GMP reductase (guaC), Helicobacter pylori

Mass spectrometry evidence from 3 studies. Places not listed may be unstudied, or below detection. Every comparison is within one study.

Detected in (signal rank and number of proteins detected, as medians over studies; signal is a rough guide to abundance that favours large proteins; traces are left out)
cultured cells [#570 of 1100 (3 studies, 550 to 1100)]

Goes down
trypsin shaving vs no trypsin, 10 min, unfixed cells, in shaving supernatant of live Helicobacter pylori strain J99 cells: 1.5x (n=4)
trypsin shaving vs no trypsin, 20 min, unfixed cells, in shaving supernatant of live Helicobacter pylori strain J99 cells: 2x (n=4)
trypsin shaving vs no trypsin, 30 min, unfixed cells, in shaving supernatant of live Helicobacter pylori strain J99 cells: 1.7x (n=4)